**CHLRE_07g315750v5 (Ketoreductase domain-containing protein) in Chlamydomonas reinhardtii**

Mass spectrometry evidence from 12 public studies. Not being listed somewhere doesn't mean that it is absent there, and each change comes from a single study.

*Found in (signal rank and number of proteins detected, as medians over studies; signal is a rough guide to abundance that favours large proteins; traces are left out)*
- cultured cells [no. 1400 of 2900 (12 studies, middle half 1200 to 1800)]

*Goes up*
- Chlamydomonas reinhardtii CC-4349 cells grown photoautotrophically; very low CO2 (24 h) vs high CO2, in wild type: 2.4× (n=6)
- Chlamydomonas reinhardtii CC-4349 cells grown photoautotrophically; very low CO2 (24 h) vs high CO2, in CP12 deletion mutant: 3× (n=6)